Liver microsomal proteins in one-week-old versus adult Göttingen minipigs

Liver microsomes from Göttingen minipig piglets at postnatal day 7 were compared with those of adult males. The question was how far drug-metabolising enzymes, chiefly cytochrome P450s, have matured after the first week of life. The adult livers came from a separate source.

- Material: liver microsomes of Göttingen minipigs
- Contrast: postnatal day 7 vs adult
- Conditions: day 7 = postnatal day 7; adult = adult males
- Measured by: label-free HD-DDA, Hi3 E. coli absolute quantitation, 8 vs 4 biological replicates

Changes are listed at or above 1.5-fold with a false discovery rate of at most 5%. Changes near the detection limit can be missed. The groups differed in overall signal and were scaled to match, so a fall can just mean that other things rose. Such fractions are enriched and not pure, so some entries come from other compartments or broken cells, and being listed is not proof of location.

Of 236 proteins tested, 27 were higher and 44 lower in “day 7” than in “adult”.

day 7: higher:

| symbol | protein name | factor | consistent replicates |
| --- | --- | --- | --- |
| CCT3 | T-complex protein 1 subunit gamma | 3x | 8/8 |
| TFRC | Transferrin receptor protein 1 | 2.8x | 7/8 |
| CYP2E1 | Cytochrome P450 2E1 | 2.6x | 8/8 |
| MAN1A1 | Mannosyl-oligosaccharide 1,2-alpha-mannosidase IA | 2.2x | 8/8 |
| TF | Serotransferrin | 2.1x | 8/8 |
| RPL35 | Large ribosomal subunit protein uL29 | 2x | 8/8 |
| RPN2 | Dolichyl-diphosphooligosaccharide--protein glycosyltransferase subunit 2 | 1.8x | 7/8 |
| RPL23 | Large ribosomal subunit protein uL14 | 1.8x | 8/8 |
| RPS13 | Small ribosomal subunit protein uS15 | 1.8x | 8/8 |
| RPS3 | Small ribosomal subunit protein uS3 | 1.8x | 8/8 |
| RPL10 | Large ribosomal subunit protein uL16 | 1.7x | 8/8 |
| EIF4A3 | Eukaryotic initiation factor 4A-III | 1.7x | 8/8 |
| RPLP2 | Large ribosomal subunit protein P2 | 1.7x | 8/8 |
| LMNA | Prelamin-A/C | 1.7x | 8/8 |
| RPS18 | Small ribosomal subunit protein uS13 | 1.7x | 8/8 |
| HP | Haptoglobin | 1.7x | 8/8 |
| SRSF2 | Serine/arginine-rich splicing factor 2 | 1.6x | 8/8 |
| RPL11 | Large ribosomal subunit protein uL5 | 1.6x | 8/8 |
| HMGB2 | High mobility group protein B2 | 1.6x | 8/8 |
| RPS17 | Small ribosomal subunit protein eS17 | 1.6x | 8/8 |
| HMGB1 | High mobility group protein B1 | 1.6x | 8/8 |
| RPS15 | Small ribosomal subunit protein uS19 | 1.6x | 8/8 |
| RPL5 | Large ribosomal subunit protein uL18 | 1.6x | 8/8 |
| RPL15 | Large ribosomal subunit protein eL15 | 1.5x | 8/8 |
| RPL36A | Large ribosomal subunit protein eL42 | 1.5x | 8/8 |
| RPL32 | Large ribosomal subunit protein eL32 | 1.5x | 8/8 |
| RPS21 | Small ribosomal subunit protein eS21 | 1.5x | 8/8 |

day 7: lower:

| symbol | name | factor | consistent replicates |
| --- | --- | --- | --- |
| CYP51A1 | Cytochrome P450, family 51, subfamily A, polypeptide 1 | 28x | 8/8 |
| CYP3A46 | Cytochrome P450 | 14x | 8/8 |
| FMO1 | Flavin-containing monooxygenase 1 | 13x | 8/8 |
| B5LX22 | Cytochrome P450 CYP3A | 12x | 8/8 |
| CYP4A21 | Taurochenodeoxycholic 6 alpha-hydroxylase | 8.5x | 8/8 |
| MMUT | Methylmalonyl-CoA mutase, mitochondrial | 7.8x | 6/6 |
| MGST1 | Microsomal glutathione S-transferase 1 | 5.8x | 8/8 |
| Q29550 | Liver carboxylesterase | 5.2x | 8/8 |
| CYP2C49 | Cytochrome P450 2C49 | 5.1x | 8/8 |
| CYP3A22 | Cytochrome P450 subfamily IIIA polypeptide 22 isoform 1 | 4.9x | 8/8 |
| CYP2D6 | Cytochrome P450 family 2 subfamily D polypeptide 6 | 4.5x | 8/8 |
| COMT | Catechol O-methyltransferase | 4.3x | 6/6 |
| ANPEP | Aminopeptidase N | 3.2x | 7/8 |
| CYB5R3 | NADH-cytochrome b5 reductase 3 | 3.1x | 8/8 |
| CYP2D25 | Vitamin D(3) 25-hydroxylase | 3.1x | 8/8 |
| HBB | Hemoglobin subunit beta | 3x | 8/8 |
| HBA | Hemoglobin subunit alpha | 2.9x | 8/8 |
| CYP2C34 | Cytochrome P450 2C34 | 2.8x | 8/8 |
| CYB5A | Cytochrome b5 | 2.6x | 8/8 |
| EPHX1 | Epoxide hydrolase 1 | 2.6x | 8/8 |
| PRDX6 | Peroxiredoxin-6 | 2.3x | 8/8 |
| PCCB | Propionyl-CoA carboxylase beta chain, mitochondrial | 2.3x | 8/8 |
| MT-CO2 | Cytochrome c oxidase subunit 2 | 2.3x | 8/8 |
| CTSD | Cathepsin D | 2.1x | 8/8 |
| ALDH2 | Aldehyde dehydrogenase, mitochondrial | 2.1x | 8/8 |
| HPRT1 | Hypoxanthine-guanine phosphoribosyltransferase | 1.9x | 8/8 |
| MAOB | Amine oxidase [flavin-containing] B | 1.9x | 8/8 |
| MTTP | Microsomal triglyceride transfer protein large subunit | 1.9x | 8/8 |
| ARG1 | Arginase-1 | 1.8x | 8/8 |
| PGRMC1 | Membrane-associated progesterone receptor component 1 | 1.8x | 8/8 |
| BHMT | Betaine--homocysteine S-methyltransferase 1 | 1.8x | 8/8 |
| ANXA4 | Annexin A4 | 1.8x | 8/8 |
| P51781 | Glutathione S-transferase alpha M14 | 1.8x | 8/8 |
| ANXA2 | Annexin A2 | 1.7x | 8/8 |
| CRYZ | Quinone oxidoreductase | 1.7x | 8/8 |
| GOT1 | Aspartate aminotransferase, cytoplasmic | 1.7x | 8/8 |
| GSTP1 | Glutathione S-transferase P | 1.6x | 8/8 |
| OTC | Ornithine transcarbamylase, mitochondrial | 1.6x | 8/8 |
| HSPB1 | Heat shock protein beta-1 | 1.5x | 8/8 |
| VCP | Transitional endoplasmic reticulum ATPase | 1.5x | 8/8 |
| ALB | Albumin | 1.5x | 8/8 |
| H3-3A | Histone H3.3 | 1.5x | 7/8 |
| DBI | Acyl-CoA-binding protein | 1.5x | 8/8 |
| Q00000 | Hi3 Internal standard | 1.5x | 8/8 |

Many cytochrome P450s are lower in the one-week-old piglets, most strongly CYP51A1, CYP3A46 and a second CYP3A form, together with FMO1 and CYP4A21. Ribosomal proteins are generally higher, in line with active growth and protein synthesis in young liver.